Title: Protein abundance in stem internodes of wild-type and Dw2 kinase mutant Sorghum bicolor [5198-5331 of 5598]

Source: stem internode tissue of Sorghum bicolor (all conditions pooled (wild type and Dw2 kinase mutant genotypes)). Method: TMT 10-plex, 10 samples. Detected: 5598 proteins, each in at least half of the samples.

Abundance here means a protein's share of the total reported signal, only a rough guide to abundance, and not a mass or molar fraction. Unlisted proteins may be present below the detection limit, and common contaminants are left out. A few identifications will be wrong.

Gene or accession,Description,Abundance (ppm)
Sobic.001G029200.1,"Arabidopsis non-specific phospholipase C1 Rice phosphoesterase family protein, putative, expressed",7.8
Sobic.009G133100.1,"Arabidopsis cytochrome P450, family 721, subfamily A, polypeptide 1 Rice cytochrome P450 72A1, putative, expressed",7.8
Sobic.007G116500.3,"Arabidopsis ATPase E1-E2 type family protein / haloacid dehalogenase-like hydrolase family protein Rice phospholipid-transporting ATPase, putative, expressed",7.8
Sobic.004G067100.2,"Arabidopsis KNOTTED1-like homeobox gene 3 Rice homeobox protein knotted-1, putative, expressed",7.8
Sobic.001G376700.1,"Arabidopsis photolyase/blue-light receptor 2 Rice blue-light photoreceptor PHR2, putative, expressed",7.8
Sobic.004G034000.2,"Arabidopsis 5\-AMP-activated protein kinase-related Rice 5-AMP-activated protein kinase beta-1 subunit-related, putative, expressed",7.8
Sobic.007G003100.2,"Arabidopsis Rice transmembrane protein 18, putative, expressed",7.8
Sobic.001G196500.2,Arabidopsis nucleic acid binding,7.7
Sobic.001G023000.2,"Arabidopsis Galactose oxidase/kelch repeat superfamily protein Rice kelch motif family protein, putative, expressed",7.7
Sobic.001G447000.1,"Arabidopsis Maf-like protein Rice maf, putative, expressed",7.7
Sobic.003G173600.1,"Arabidopsis associated molecule with the SH3 domain of STAM 3 Rice mov34/MPN/PAD-1 family protein, expressed",7.7
Sobic.001G096000.1,"Arabidopsis CwfJ-like family protein Rice CWF19-like 2, cell cycle control, putative, expressed",7.7
Sobic.002G075600.1,"Arabidopsis Pathogenesis-related thaumatin superfamily protein Rice thaumatin, putative, expressed",7.7
Sobic.003G088800.1,"Arabidopsis Cupredoxin superfamily protein Rice multi-copper oxidase type I family protein, putative, expressed",7.7
Sobic.010G224300.1,"Arabidopsis cyclophilin 59 Rice peptidyl-prolyl cis-trans isomerase-like 4, putative, expressed",7.7
Sobic.004G128800.1,"Arabidopsis D-arabinono-1,4-lactone oxidase family protein Rice FAD-binding and arabino-lactone oxidase domains containing protein, putative, expressed",7.6
Sobic.008G125900.1,"Arabidopsis Drought-responsive family protein Rice drought induced 19 protein, putative, expressed",7.6
Sobic.008G047500.1,Arabidopsis Putative endonuclease or glycosyl hydrolase Rice expressed protein,7.6
Sobic.006G041700.1,"Arabidopsis NAD(P)-binding Rossmann-fold superfamily protein Rice sex determination protein tasselseed-2, putative, expressed",7.6
Sobic.003G119900.1,"Arabidopsis myo-inositol monophosphatase like 2 Rice inositol-1-monophosphatase, putative, expressed",7.6
Sobic.003G407200.1,,7.6
Sobic.004G115700.1,"Arabidopsis Protein of unknown function (DUF3133) Rice extra-large G-protein-related, putative, expressed",7.6
Sobic.001G426900.1,"Arabidopsis RNI-like superfamily protein Rice coronatine-insensitive protein, putative, expressed",7.6
Sobic.009G002300.1,Arabidopsis Vacuolar sorting protein 39 Rice expressed protein,7.5
Sobic.006G142400.1,"Arabidopsis general transcription factor II H2 Rice suppressor of stem-loop protein 1, putative, expressed",7.5
Sobic.003G343900.1,Arabidopsis 2-oxoglutarate (2OG) and Fe(II)-dependent oxygenase superfamily protein Rice expressed protein,7.5
Sobic.003G397700.1,"Arabidopsis Sas10/Utp3/C1D family Rice sas10/Utp3 family protein, expressed",7.5
Sobic.008G083200.2,"Arabidopsis basic region/leucine zipper transcription factor 16 Rice transcription factor, putative, expressed",7.4
Sobic.004G266800.1,"Arabidopsis homeobox protein 25 Rice ZF-HD protein dimerisation region containing protein, expressed",7.4
Sobic.004G212300.1,"Arabidopsis hydroxycinnamoyl-CoA shikimate/quinate hydroxycinnamoyl transferase Rice transferase family protein, putative, expressed",7.3
Sobic.001G382500.1,"Arabidopsis P-loop containing nucleoside triphosphate hydrolases superfamily protein Rice AARP2CN domain containing protein, expressed",7.3
Sobic.006G217000.1,"Arabidopsis HISTIDINE BIOSYNTHESIS 5B Rice imidazoleglycerol-phosphate dehydratase, putative, expressed",7.3
Sobic.001G055600.1,"Arabidopsis prenylated RAB acceptor 1.E Rice prenylated rab acceptor, putative, expressed",7.3
Sobic.006G261200.1,"Arabidopsis hydroxyproline-rich glycoprotein family protein Rice transcription factor, putative, expressed",7.3
Sobic.004G312700.1,Arabidopsis DNA-binding storekeeper protein-related transcriptional regulator Rice expressed protein,7.3
Sobic.003G013700.1,"Arabidopsis vacuolar ATP synthase subunit E1 Rice vacuolar ATP synthase subunit E, putative, expressed",7.3
Sobic.001G192600.1,"Arabidopsis translocase of inner mitochondrial membrane 23 Rice mitochondrial import inner membrane translocase subunit Tim17, putative, expressed",7.3
Sobic.002G181400.1,"Arabidopsis DWD (DDB1-binding WD40 protein) hypersensitive to ABA 1 Rice WD domain, G-beta repeat domain containing protein, expressed",7.2
Sobic.003G305200.1,"Arabidopsis PLC-like phosphodiesterases superfamily protein Rice glycerophosphoryl diester phosphodiesterase family protein, putative, expressed",7.2
Sobic.002G250400.1,"Arabidopsis hydroxy methylglutaryl CoA reductase 1 Rice 3-hydroxy-3-methylglutaryl-coenzyme A reductase, putative, expressed",7.2
Sobic.002G174000.1,"Arabidopsis pleiotropic drug resistance 12 Rice pleiotropic drug resistance protein, putative, expressed",7.2
Sobic.006G183500.1,"Arabidopsis S-adenosyl-L-methionine-dependent methyltransferases superfamily protein Rice methyltransferase, putative, expressed",7.2
Sobic.001G294000.1,"Arabidopsis metacaspase 1 Rice LOL3, putative, expressed",7.2
Sobic.002G234600.2,"Arabidopsis methyl-CPG-binding domain 8 Rice ZOS9-15 - C2H2 zinc finger protein, expressed",7.2
Sobic.002G140900.1,"Arabidopsis PRP38 family protein Rice transposon protein, putative, CACTA, En/Spm sub-class, expressed",7.2
Sobic.001G296400.6,"Arabidopsis alpha/beta-Hydrolases superfamily protein Rice palmitoyl-protein thioesterase 1 precursor, putative, expressed",7.2
Sobic.002G050900.3,"Arabidopsis Leucine-rich repeat (LRR) family protein Rice uncharacterized protein At4g06744 precursor, putative, expressed",7.1
Sobic.003G333700.1,"Arabidopsis cysteine synthase 26 Rice cysteine synthase, chloroplast precursor, putative, expressed",7.1
Sobic.001G544300.1,"Arabidopsis tRNA/rRNA methyltransferase (SpoU) family protein Rice RNA methyltransferase, TrmH family protein, putative, expressed",7.1
Sobic.006G174850.1,Arabidopsis SPT2 chromatin protein Rice expressed protein,7.1
Sobic.001G446000.1,"Arabidopsis Protein kinase superfamily protein Rice protein kinase, putative, expressed",7.1
Sobic.005G149500.2,"Arabidopsis Ankyrin repeat family protein with DHHC zinc finger domain Rice palmitoyltransferase TIP1, putative, expressed",7.1
Sobic.006G208200.1,"Arabidopsis galacturonic acid kinase Rice GHMP kinases ATP-binding protein, putative, expressed",7.1
Sobic.003G413800.1,"Arabidopsis cytochrome P450, family 87, subfamily A, polypeptide 6 Rice cytochrome P450, putative, expressed",7.1
Sobic.007G111600.1,"Arabidopsis WRKY DNA-binding protein 4 Rice WRKY89, expressed",7.1
Sobic.004G300000.2,"Arabidopsis FTSH protease 9 Rice OsFtsH7 FtsH protease, homologue of AtFtsH7, expressed",7.1
Sobic.003G150400.1,"Arabidopsis sequence-specific DNA binding transcription factors Rice homeodomain, putative, expressed",7
Sobic.001G454500.3,"Arabidopsis Protein of unknown function (DUF1423) Rice potyvirus VPg interacting protein, putative, expressed",7
Sobic.004G306500.2,"Arabidopsis K-box region and MADS-box transcription factor family protein Rice OsMADS22 - MADS-box family gene with MIKCc type-box, expressed",7
Sobic.010G269300.1,"Arabidopsis Protein of unknown function (DUF616) Rice hydrolase, acting on carbon-nitrogen, putative, expressed",7
Sobic.001G412100.2,"Arabidopsis phosphatidylglycerolphosphate synthase 1 Rice CDP-alcohol phosphatidyltransferase, putative, expressed",7
Sobic.001G389400.1,"Arabidopsis membrane-associated progesterone binding protein 3 Rice cytochrome b5-like Heme/Steroid binding domain containing protein, expressed",7
Sobic.009G154500.1,"Arabidopsis sec23/sec24 transport family protein Rice sec23/Sec24 zinc finger family protein, expressed",7
Sobic.004G343100.1,"Arabidopsis homolog of Synechocystis YCF37 Rice YCF37, putative, expressed",7
Sobic.005G034600.3,Arabidopsis Rice expressed protein,6.9
Sobic.009G027900.1,"Arabidopsis CRINKLY4 related 3 Rice TKL_IRAK_CR4L.4 - The CR4L subfamily has homology with Crinkly4, expressed",6.9
Sobic.003G116100.1,"Arabidopsis Plant invertase/pectin methylesterase inhibitor superfamily Rice pectinesterase, putative, expressed",6.9
Sobic.001G371000.1,"Arabidopsis GTP-binding family protein Rice GTPase of unknown function domain containing protein, putative, expressed",6.9
Sobic.008G089700.10,Arabidopsis SGF29 tudor-like domain Rice expressed protein,6.9
Sobic.007G159200.2,"Arabidopsis Tudor/PWWP/MBT superfamily protein Rice PWWP domain containing protein, expressed",6.9
Sobic.004G254800.4,"Arabidopsis Chaperone DnaJ-domain superfamily protein Rice heat shock protein DnaJ, putative, expressed",6.9
Sobic.007G011800.2,"Arabidopsis RNA-binding KH domain-containing protein Rice retrotransposon protein, putative, unclassified, expressed",6.9
Sobic.006G083100.2,"Arabidopsis Formyl transferase Rice formyl transferase, putative, expressed",6.9
Sobic.002G388100.2,"Arabidopsis RAB GTPase homolog A5A Rice ras-related protein, putative, expressed",6.8
Sobic.005G169400.1,"Arabidopsis pathogenesis-related 4 Rice WIP5 - Wound-induced protein precursor, expressed",6.8
Sobic.004G060000.1,"Arabidopsis Protein of unknown function (DUF630 and DUF632) Rice DUF630/DUF632 domains containing protein, putative, expressed",6.8
Sobic.006G049900.4,Arabidopsis DnaJ domain,6.8
Sobic.001G021900.1,"Arabidopsis Peptidase M20/M25/M40 family protein Rice hydrolase, putative, expressed",6.8
Sobic.001G282700.1,"Arabidopsis early-responsive to dehydration stress protein (ERD4) Rice early-responsive to dehydration protein-related, putative, expressed",6.8
Sobic.001G096900.1,,6.8
Sobic.003G442200.1,"Arabidopsis Rice chloroplast outer envelope 24 kD protein, putative, expressed",6.8
Sobic.010G051700.1,"Arabidopsis DNA topoisomerase, type IA, core Rice DNA topoisomerase I family protein, expressed",6.8
Sobic.001G518500.1,"Arabidopsis adenosine kinase Rice adenylate kinase, putative, expressed",6.7
Sobic.009G034300.1,"Arabidopsis HXXXD-type acyl-transferase family protein Rice transferase family protein, putative, expressed",6.7
Sobic.002G020400.1,"Arabidopsis plastid division2 Rice PDV2, putative, expressed",6.7
Sobic.001G536700.1,Arabidopsis Rice expressed protein,6.7
Sobic.003G289400.2,"Arabidopsis Prenyltransferase family protein Rice farnesyltransferase subunit beta, putative, expressed",6.7
Sobic.007G130100.1,"Arabidopsis RING/U-box superfamily protein with ARM repeat domain Rice armadillo/beta-catenin repeat family protein, putative, expressed",6.7
Sobic.003G128700.1,"Arabidopsis Flavin-containing monooxygenase family protein Rice flavin monooxygenase, putative, expressed",6.7
Sobic.005G100600.2,"Arabidopsis Basic-leucine zipper (bZIP) transcription factor family protein Rice bZIP transcription factor domain containing protein, expressed",6.7
Sobic.006G163800.1,"Arabidopsis long-chain base (LCB) kinase 1 Rice diacylglycerol kinase, putative, expressed",6.6
Sobic.006G261800.1,"Arabidopsis CCCH-type zinc finger family protein Rice zinc finger C-x8-C-x5-C-x3-H type family protein, expressed",6.6
Sobic.009G004200.1,"Arabidopsis MAC/Perforin domain-containing protein Rice MAC/Perforin domain containing protein, putative, expressed",6.6
Sobic.001G205200.1,Arabidopsis sensitive to freezing 6 Rice expressed protein,6.6
Sobic.004G286200.2,"Arabidopsis Protein of unknown function (DUF630 and DUF632) Rice DUF630/DUF632 domains containing protein, putative, expressed",6.6
Sobic.001G279100.8,"Arabidopsis CW7 Rice CW7, putative, expressed",6.6
Sobic.001G177900.1,"Arabidopsis Kinesin motor family protein Rice Kinesin motor domain domain containing protein, expressed",6.6
Sobic.002G152200.3,"Arabidopsis Protein kinase superfamily protein Rice AP2-associated protein kinase 1, putative, expressed",6.6
Sobic.002G098500.2,"Arabidopsis PRLI-interacting factor, putative Rice H-BTB6 - Bric-a-Brac, Tramtrack, Broad Complex BTB domain with H family conserved sequence, expressed",6.5
Sobic.001G104000.1,"Arabidopsis BSD domain-containing protein Rice BSD domain containing protein, expressed",6.5
Sobic.006G102100.1,"Arabidopsis splicing factor-related Rice ZOS3-17 - C2H2 zinc finger protein, expressed",6.5
Sobic.001G239000.1,Arabidopsis Rice expressed protein,6.5
Sobic.001G377200.1,"Arabidopsis UDP-glucosyl transferase 88A1 Rice anthocyanidin 5,3-O-glucosyltransferase, putative, expressed",6.5
Sobic.002G308000.1,"Arabidopsis TRICHOME BIREFRINGENCE-LIKE 13 Rice powdery mildew resistant protein 5, putative, expressed",6.5
Sobic.002G323300.2,"Arabidopsis ankyrin repeat family protein Rice ankyrin repeat family protein, putative, expressed",6.4
Sobic.003G029800.1,"Arabidopsis RNA-dependent RNA polymerase family protein Rice RNA-dependent RNA polymerase, putative, expressed",6.4
Sobic.006G127100.2,"Arabidopsis malate synthase Rice malate synthase, glyoxysomal, putative, expressed",6.4
Sobic.001G206500.1,"Arabidopsis Noc2p family Rice nucleolar complex protein 2, putative, expressed",6.4
Sobic.010G172700.1,"Arabidopsis GA requiring 3 Rice cytochrome P450, putative, expressed",6.4
Sobic.009G151700.1,"Arabidopsis like COV 2 Rice COV1, putative, expressed",6.4
Sobic.008G133300.1,"Arabidopsis Major facilitator superfamily protein Rice unc-93 homolog A, putative, expressed",6.4
Sobic.001G435000.1,"Arabidopsis alpha/beta-Hydrolases superfamily protein Rice gibberellin receptor GID1L2, putative, expressed",6.4
Sobic.001G172300.3,"Arabidopsis fructokinase-like 2 Rice kinase, pfkB family, putative, expressed",6.4
Sobic.003G223300.1,"Arabidopsis Glycosyl hydrolase superfamily protein Rice chitinase domain-containing protein 1 precursor, putative, expressed",6.4
Sobic.001G294700.1,"Arabidopsis Alcohol dehydrogenase transcription factor Myb/SANT-like family protein Rice transcription factor like protein, putative, expressed",6.4
Sobic.007G075400.3,Arabidopsis methyl-CPG-binding domain protein 13 Rice expressed protein,6.3
Sobic.001G363500.3,"Arabidopsis DNA binding Rice DIRP family protein, putative, expressed",6.3
Sobic.004G331400.1,"Arabidopsis Ribosomal protein L39 family protein Rice 60S ribosomal protein L39, putative, expressed",6.3
Sobic.005G129400.1,Arabidopsis Rice expressed protein,6.3
Sobic.002G342300.1,"Arabidopsis Exostosin family protein Rice exostosin family domain containing protein, expressed",6.3
Sobic.004G261700.2,"Arabidopsis ARID/BRIGHT DNA-binding domain-containing protein Rice ARID/BRIGHT DNA-binding domain-containing protein, putative, expressed",6.3
Sobic.009G068500.2,Arabidopsis Protein of unknown function (DUF1664) Rice expressed protein,6.3
Sobic.001G542900.1,"Arabidopsis PLAC8 family protein Rice uncharacterized Cys-rich domain containing protein, putative, expressed",6.3
Sobic.001G309100.1,"Arabidopsis zinc knuckle (CCHC-type) family protein Rice zinc knuckle domain containing protein, expressed",6.2
Sobic.001G124100.1,"Arabidopsis Phosphatidylinositol-4-phosphate 5-kinase family protein Rice phosphatidylinositol-4-phosphate 5-kinase, putative, expressed",6.2
Sobic.001G140600.1,Arabidopsis Rice expressed protein,6.2
Sobic.010G027600.2,"Arabidopsis YEATS family protein Rice transcription factor TFIIF, putative, expressed",6.1
Sobic.002G054200.1,"Arabidopsis Pentatricopeptide repeat (PPR) superfamily protein Rice Rf1, mitochondrial precursor, putative, expressed",6.1
Sobic.001G359800.1,"Arabidopsis DNA-binding storekeeper protein-related transcriptional regulator Rice transcription regulator, putative, expressed",6.1
Sobic.001G475000.3,Arabidopsis Rice expressed protein,6
Sobic.007G030100.2,"Arabidopsis Galactosyltransferase family protein Rice galactosyltransferase family protein, putative, expressed",6
Sobic.003G079100.2,"Arabidopsis cytochrome P450, family 77, subfamily A, polypeptide 5 pseudogene Rice muconate cycloisomerase, putative, expressed",6
Sobic.004G074300.1,"Arabidopsis Rice phytoene dehydrogenase-like, putative, expressed",6
Sobic.007G207600.1,"Arabidopsis hydroxy methylglutaryl CoA reductase 1 Rice 3-hydroxy-3-methylglutaryl-coenzyme A reductase, putative, expressed",6